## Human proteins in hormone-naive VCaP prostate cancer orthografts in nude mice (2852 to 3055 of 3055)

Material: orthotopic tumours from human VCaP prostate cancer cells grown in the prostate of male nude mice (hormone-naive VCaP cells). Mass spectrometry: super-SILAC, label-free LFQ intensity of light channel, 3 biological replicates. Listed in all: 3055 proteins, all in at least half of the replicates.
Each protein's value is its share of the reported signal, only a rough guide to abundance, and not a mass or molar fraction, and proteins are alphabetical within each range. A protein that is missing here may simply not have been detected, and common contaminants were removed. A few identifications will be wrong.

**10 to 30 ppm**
ATP-binding cassette sub-family F member 2 (ABCF2) [Q9UG63]; A-kinase anchor protein 12 (AKAP12) [Q02952]; Mitochondrial 10-formyltetrahydrofolate dehydrogenase (ALDH1L2) [Q3SY69]; Rho GTPase-activating protein 18 (ARHGAP18) [Q8N392]; Rho GTPase-activating protein 6 (ARHGAP6) [O43182]; AT-rich interactive domain-containing protein 1B (ARID1B) [Q8NFD5]; AT-rich interactive domain-containing protein 4B (ARID4B) [Q4LE39]; ATPase family AAA domain-containing protein 3B (ATAD3B) [Q5T9A4]; V-type proton ATPase subunit D (ATP6V1D) [Q9Y5K8]; Tetratricopeptide repeat protein 38 (B4DUE0); Bromodomain adjacent to zinc finger domain protein 1A (BAZ1A) [Q9NRL2]; Type III endosome membrane protein TEMP (C1orf210) [Q8IVY1]; UPF0669 protein C6orf120 (C6orf120) [Q7Z4R8]; Coiled-coil domain-containing protein 134 (CCDC134) [Q9H6E4]; Clusterin (CLU) [P10909]; Cytochrome c oxidase assembly factor 1 homolog (COA1) [Q9GZY4].
Protein cordon-bleu (COBL) [O75128]; COMM domain-containing protein 4 (COMMD4) [Q9H0A8]; COMM domain-containing protein 8 (COMMD8) [Q9NX08]; Catechol O-methyltransferase domain-containing protein 1 (COMTD1) [Q86VU5]; RNA polymerase II subunit A C-terminal domain phosphatase (CTDP1) [Q9Y5B0]; Diacylglycerol lipase-beta (DAGLB) [Q8NCG7]; Distal membrane-arm assembly complex protein 2 (DMAC2) [Q9NW81]; Deoxyribonuclease-2-alpha (DNASE2) [O00115]; Protein ecdysoneless homolog (ECD) [O95905]; Endonuclease/exonuclease/phosphatase family domain-containing protein 1 (EEPD1) [Q7L9B9]; EH domain-binding protein 1 (EHBP1) [Q8NDI1]; Probable RNA-binding protein EIF1AD (EIF1AD) [Q8N9N8]; Echinoderm microtubule-associated protein-like 3 (EML3) [Q32P44]; Endosome-associated-trafficking regulator 1 (ENTR1) [Q96C92]; Exocyst complex component 6 (EXOC6) [Q8TAG9]; Protein phosphatase EYA3 (EYA3) [Q99504].
F-box/LRR-repeat protein 18 (FBXL18) [Q96ME1]; Fibronectin type-III domain-containing protein 3A (FNDC3A) [Q9Y2H6]; Glutamate--cysteine ligase catalytic subunit (GCLC) [P48506]; Lysophospholipase D GDPD1 (GDPD1) [Q8N9F7]; Glycine N-acyltransferase-like protein 1 (GLYATL1) [Q969I3]; Protein GPR107 (GPR107) [Q5VW38]; General transcription factor IIF subunit 2 (GTF2F2) [P13984]; Hepatocyte nuclear factor 1-beta (HNF1B) [P35680]; Inhibitor of nuclear factor kappa-B kinase-interacting protein (IKBIP) [Q70UQ0]; Laminin subunit beta-2 (LAMB2) [P55268]; Protein LTV1 homolog (LTV1) [Q96GA3]; Lymphocyte antigen 75 (LY75/CD302) [O60449]; Mastermind-like protein 1 (MAML1) [Q92585]; Epididymis-specific alpha-mannosidase (MAN2B2) [Q9Y2E5]; Mitogen-activated protein kinase 12 (MAPK12) [P53778]; Mediator of RNA polymerase II transcription subunit 6 (MED6) [O75586].
Migration and invasion enhancer 1 (MIEN1) [Q9BRT3]; Methylenetetrahydrofolate reductase (NADPH) (MTHFR) [P42898]; Neurobeachin (NBEA) [Q8NFP9]; Enhancer of filamentation 1 (NEDD9) [Q14511]; Nitric oxide-associated protein 1 (NOA1) [Q8NC60]; Nitric oxide synthase-interacting protein (NOSIP) [Q9Y314]; Opioid growth factor receptor (OGFR) [Q9NZT2]; PDZ and LIM domain protein 1 (PDLIM1) [O00151]; Peroxisome biogenesis factor 10 (PEX10) [O60683]; Phosphatidylinositol 4-kinase alpha (PI4KA) [P42356]; Apoptosis-stimulating of p53 protein 1 (PPP1R13B) [Q96KQ4]; Paraspeckle component 1 (PSPC1) [Q8WXF1]; Phosphatidylserine synthase 1 (PTDSS1) [P48651]; Peroxisomal membrane protein 2 (PXMP2) [Q9NR77]; Ras and EF-hand domain-containing protein (RASEF) [Q8IZ41]; E3 ubiquitin-protein ligase RBBP6 (RBBP6) [Q7Z6E9].
Putative ribosome-binding factor A, mitochondrial (RBFA) [Q8N0V3]; Regulatory-associated protein of mTOR (RPTOR) [Q8N122]; Lysine-specific demethylase 9 (RSBN1) [Q5VWQ0]; RNA polymerase-associated protein RTF1 homolog (RTF1) [Q92541]; Reticulon-1 (RTN1) [Q16799]; Sideroflexin-3 (SFXN3) [Q9BWM7]; Sialate O-acetylesterase (SIAE) [Q9HAT2]; Paired amphipathic helix protein Sin3b (SIN3B) [O75182]; Mothers against decapentaplegic homolog 4 (SMAD4) [Q13485]; Sorting nexin-8 (SNX8) [Q9Y5X2]; Serine palmitoyltransferase 2 (SPTLC2) [O15270]; Metalloreductase STEAP3 (STEAP3) [Q658P3]; Striatin-3 (STRN3) [Q13033]; Syntaxin-binding protein 2 (STXBP2) [Q15833]; Transcription initiation factor TFIID subunit 4 (TAF4) [O00268]; Deoxyribonuclease TATDN3 (TATDN3) [Q17R31].
Transcription elongation factor A protein-like 4 (TCEAL4) [Q96EI5]; Mitochondrial import inner membrane translocase subunit Tim21 (TIMM21) [Q9BVV7]; Tight junction protein 1 (TJP1) [Q07157]; Membralin (TMEM259) [Q4ZIN3]; Protein O-mannosyl-transferase TMTC3 (TMTC3) [Q6ZXV5]; TRIO and F-actin-binding protein (TRIOBP) [Q9H2D6]; Testis-specific Y-encoded-like protein 1 (TSPYL1) [Q9H0U9]; Pre-rRNA-processing protein TSR2 homolog (TSR2) [Q969E8]; TELO2-interacting protein 2 (TTI2) [Q6NXR4]; Gamma-taxilin (TXLNG) [Q9NUQ3]; Thymidine phosphorylase (TYMP) [P19971]; UV-stimulated scaffold protein A (UVSSA) [Q2YD98]; Vascular endothelial zinc finger 1 (VEZF1) [Q14119]; Vacuolar ATPase assembly protein VMA12 (VMA12) [Q8N511]; Intermembrane lipid transfer protein VPS13A (VPS13A) [Q96RL7]; Vacuolar protein sorting-associated protein 37A (VPS37A) [Q8NEZ2].
WD repeat-containing protein 76 (WDR76) [Q9H967]; Protein archease (ZBTB8OS) [Q8IWT0]; Zinc finger CCHC domain-containing protein 3 (ZCCHC3) [Q9NUD5]; Zinc finger protein 160 (ZNF160) [Q9HCG1]; Zinc finger protein 592 (ZNF592) [Q92610].

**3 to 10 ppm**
Long-chain specific acyl-CoA dehydrogenase, mitochondrial (ACADL) [P28330]; Disintegrin and metalloproteinase domain-containing protein 10 (ADAM10) [O14672]; Ankyrin repeat and SAM domain-containing protein 1A (ANKS1A) [Q92625]; Rho GTPase-activating protein 17 (ARHGAP17) [Q68EM7]; Coiled-coil domain-containing protein 117 (CCDC117) [Q8IWD4]; Coiled-coil domain-containing protein 137 (CCDC137) [Q6PK04]; Cyclin-T2 (CCNT2) [O60583]; Calmin (CLMN) [Q96JQ2]; Cysteine-rich protein 2 (CRIP2) [P52943]; CXXC-type zinc finger protein 1 (CXXC1) [Q9P0U4]; Disheveled-associated activator of morphogenesis 1 (DAAM1) [Q9Y4D1]; D-glutamate cyclase, mitochondrial (DGLUCY) [Q7Z3D6]; Deoxyhypusine synthase (DHPS) [P49366].
DnaJ homolog subfamily B member 4 (DNAJB4) [Q9UDY4]; DnaJ homolog subfamily C member 21 (DNAJC21) [Q5F1R6]; Eukaryotic translation initiation factor 4E transporter (EIF4ENIF1) [Q9NRA8]; Eukaryotic translation initiation factor 4 gamma 3 (EIF4G3) [O43432]; EARP and GARP complex-interacting protein 1 (EIPR1) [Q53HC9]; Erbin (ERBIN) [Q96RT1]; Protein FAM117B (FAM117B) [Q6P1L5]; FYVE, RhoGEF and PH domain-containing protein 4 (FGD4) [Q96M96]; Golgin subfamily A member 1 (GOLGA1) [Q92805]; Growth factor receptor-bound protein 10 (GRB10) [Q13322]; General transcription factor IIE subunit 1 (GTF2E1) [P29083]; General transcription factor IIH subunit 1 (GTF2H1) [P32780]; Host cell factor 1 (HCFC1) [A6NEM2].
Heme oxygenase 2 (HMOX2) [P30519]; Heat shock protein beta-6 (HSPB6) [O14558]; Ras GTPase-activating-like protein IQGAP3 (IQGAP3) [Q86VI3]; Kelch domain-containing protein 4 (KLHDC4) [Q8TBB5]; Histone-lysine N-methyltransferase 2D (KMT2D) [O14686]; Importin subunit alpha-3 (KPNA4) [O00629]; Melanoma-associated antigen 10 (MAGEA10) [P43363]; Melanoma-associated antigen 4 (MAGEA4) [P43358]; Beta-mannosidase (MANBA) [O00462]; MAX gene-associated protein (MGA) [Q8IWI9]; [F-actin]-monooxygenase MICAL3 (MICAL3) [Q7RTP6]; Mitoguardin 1 (MIGA1) [Q8NAN2]; Protein MIX23 (MIX23) [Q4VC31].
Mitochondrial fission regulator 1 (MTFR1) [Q15390]; Mitochondrial ribosome-associated GTPase 2 (MTG2) [Q9H4K7]; NEDD4-binding protein 1 (N4BP1) [O75113]; Protein NCBP2AS2 (NCBP2AS2) [Q69YL0]; NADH dehydrogenase [ubiquinone] 1 beta subcomplex subunit 2, mitochondrial (NDUFB2) [O95178]; NF-kappa-B inhibitor epsilon (NFKBIE) [O00221]; Nuclear factor related to kappa-B-binding protein (NFRKB) [Q6P4R8]; NK-tumor recognition protein (NKTR) [P30414]; Neural proliferation differentiation and control protein 1 (NPDC1) [Q9NQX5]; Non-structural maintenance of chromosomes element 3 homolog (NSMCE3) [Q96MG7]; Protein OSCP1 (OSCP1) [Q8WVF1]; 3-phosphoinositide-dependent protein kinase 1 (PDPK1) [O15530]; Peroxisome assembly protein 26 (PEX26) [Q7Z412].
Patatin-like phospholipase domain-containing protein 2 (PNPLA2) [Q96AD5]; RelA-associated inhibitor (PPP1R13L) [Q8WUF5]; PR domain zinc finger protein 15 (PRDM15) [P57071]; Protein kinase C zeta type (PRKCZ) [Q05513]; R3H and coiled-coil domain-containing protein 1 (R3HCC1) [Q9Y3T6]; E3 ubiquitin-protein ligase rififylin (RFFL) [Q8WZ73]; Ras-related GTP-binding protein C (RRAGC) [Q9HB90]; Radical S-adenosyl methionine domain-containing protein 1, mitochondrial (RSAD1) [Q9HA92]; Spindle assembly abnormal protein 6 homolog (SASS6) [Q6UVJ0]; Splicing regulator SDE2 (SDE2) [Q6IQ49]; Leukocyte elastase inhibitor (SERPINB1) [P30740]; Neutral amino acid transporter A (SLC1A4) [P43007]; Long-chain fatty acid transport protein 1 (SLC27A1) [Q6PCB7].
Sorting nexin-15 (SNX15) [Q9NRS6]; Ankyrin repeat domain-containing protein SOWAHC (SOWAHC) [Q53LP3]; Kinetochore protein Spc25 (SPC25) [Q9HBM1]; Polyprenal reductase (SRD5A3) [Q9H8P0]; Sulfotransferase 2B1 (SULT2B1) [O00204]; Ribosome quality control complex subunit TCF25 (TCF25) [Q9BQ70]; tRNA (32-2'-O)-methyltransferase regulator THADA (THADA) [Q6YHU6]; Voltage-gated chloride channel TMC4 (TMC4) [Q7Z404]; Transmembrane protein 11, mitochondrial (TMEM11) [P17152]; Transmembrane protein 94 (TMEM94) [Q12767]; Tumor necrosis factor receptor superfamily member 10B (TNFRSF10B) [O14763]; Mitochondrial import receptor subunit TOM20 homolog (TOMM20) [Q15388]; Tumor necrosis factor receptor type 1-associated DEATH domain protein (TRADD) [Q15628].
Triple functional domain protein (TRIO) [O75962]; Cdc42-interacting protein 4 (TRIP10) [Q15642]; Ubiquitin-conjugating enzyme E2 J1 (UBE2J1) [Q9Y385]; Ubiquitin carboxyl-terminal hydrolase isozyme L3 (UCHL3) [P15374]; Neurosecretory protein VGF (VGF) [O15240]; Vacuolar ATPase assembly protein VMA22 (VMA22) [Q96NT0]; Telomerase Cajal body protein 1 (WRAP53) [Q9BUR4]; Threonylcarbamoyl-AMP synthase (YRDC) [Q86U90]; Zinc finger and BTB domain-containing protein 9 (ZBTB9) [Q96C00]; Zinc finger CCCH domain-containing protein 8 (ZC3H8) [Q8N5P1]; Zinc finger X-chromosomal protein (ZFX/ZFY) [P17010]; Zinc finger protein with KRAB and SCAN domains 8 (ZKSCAN8) [Q15776]; Zinc finger protein 302 (ZNF302) [Q9NR11].
Zinc finger protein 462 (ZNF462) [Q96JM2]; Zinc finger protein 587 (ZNF587) [Q96SQ5]; Zinc finger protein 629 (ZNF629) [Q9UEG4]; Zinc finger protein 70 (ZNF70) [Q9UC06]; Zinc finger protein 772 (ZNF772) [Q68DY9]; Zinc finger protein 845 (ZNF845) [Q96IR2]; Zinc finger protein ZXDC (ZXDC) [Q2QGD7].

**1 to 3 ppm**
HMG box transcription factor BBX (BBX) [Q8WY36]; Band 4.1-like protein 5 (EPB41L5) [Q9HCM4]; Pyrroline-5-carboxylate reductase 3 (PYCR3) [Q53H96]; Zinc finger protein 467 (ZNF467) [Q7Z7K2].

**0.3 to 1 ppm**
Methylcrotonoyl-CoA carboxylase beta chain, mitochondrial (MCCC2) [Q9HCC0].